# B7Z8Q2 (Alpha-2-HS-glycoprotein) in Homo sapiens

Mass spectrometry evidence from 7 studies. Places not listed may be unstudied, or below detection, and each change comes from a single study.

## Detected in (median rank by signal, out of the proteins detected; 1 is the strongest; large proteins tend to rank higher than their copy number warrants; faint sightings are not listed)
liver perfusate [no. 2 of 170 (1 study)]
kidney perfusate [no. 10 of 310 (1 study)]
mitral valve [no. 64 of 780 (1 study)]
craniopharyngioma [no. 1300 of 5300 (1 study)]
coronary artery smooth muscle cells [no. 1600 of 3600 (2 studies)]
T2 cells [no. 1900 of 4700 (1 study)]

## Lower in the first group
human gingival fibroblasts cultured in vitro; HSV-1 infection 36 h vs 0 h: 1.7x (n=3)
human gingival fibroblasts cultured in vitro; HSV-1 infection 72 h vs 0 h: 1.6x (n=3)